## Metabolites identified in herbarium specimens of Solanum swartzianum

Pressed and dried Solanum swartzianum specimens from a herbarium in Rio de Janeiro were sampled for untargeted LC-MS/MS, and compounds were named by spectral library matching. As with other preserved material, the results may mix stable plant metabolites with products of post-collection change.

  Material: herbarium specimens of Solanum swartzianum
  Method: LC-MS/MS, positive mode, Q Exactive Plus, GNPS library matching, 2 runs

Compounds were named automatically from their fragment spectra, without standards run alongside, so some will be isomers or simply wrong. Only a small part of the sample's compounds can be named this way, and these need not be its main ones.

  Loliolide	identified in 2 of 2 runs
  Diosgenin	identified in 1 of 2 runs
  N-Acetylglutamic acid	identified in 1 of 2 runs
  N-Acetylphenylalanine	identified in 1 of 2 runs
  Sinapic acid	identified in 1 of 2 runs
  Tetrahydroharman-3-carboxylic acid	identified in 1 of 2 runs

The steroidal sapogenin diosgenin, typical of the genus, is identified together with sinapic acid and the carotenoid-derived loliolide. Loliolide is found consistently in this species' specimens.